Title: Equus caballus Vacuolar protein sorting 25 homolog (VPS25) [H9H039]

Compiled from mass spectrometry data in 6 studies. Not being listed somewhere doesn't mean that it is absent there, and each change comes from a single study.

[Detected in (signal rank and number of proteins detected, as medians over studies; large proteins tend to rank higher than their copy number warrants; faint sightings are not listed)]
• superficial digital flexor tendon — no. 1100 of 4600 (1 study)
• articular cartilage — no. 920 of 3000 (1 study)
• common digital extensor tendon — no. 1100 of 3800 (1 study)
• deep digital flexor tendon — no. 1200 of 3900 (1 study)
• right ventricle — no. 1500 of 4600 (1 study)
• endometrium — no. 1100 of 2000 (1 study)
• left ventricle — no. 1600 of 3600 (2 studies, 1500 to 1600)
• right atrium — no. 1700 of 3900 (2 studies, 1700 to 1800)
• left atrium — no. 1600 of 3100 (3 studies, 970 to 1600)